## Putative protein C3P1 (C3P1) in Homo sapiens

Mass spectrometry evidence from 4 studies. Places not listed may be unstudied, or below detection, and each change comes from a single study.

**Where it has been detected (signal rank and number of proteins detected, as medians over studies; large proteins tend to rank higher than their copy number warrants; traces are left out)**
- JSQ-3 cells: rank 1900 of 3300 (1 study)
- NCI-H660 cells: rank 6400 of 9500 (1 study)

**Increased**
- TBXT-inhibiting DARPin D4 vs control DARPin E3_5, both with IGFBP3 knockout — human UM-Chor1 chordoma cells expressing Cas9 — 1.7x (n=3)

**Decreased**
- palbociclib (7 days) vs DMSO — serum-free culture medium of human MDA-MB-231 breast cancer cells — 1.7x (n=3)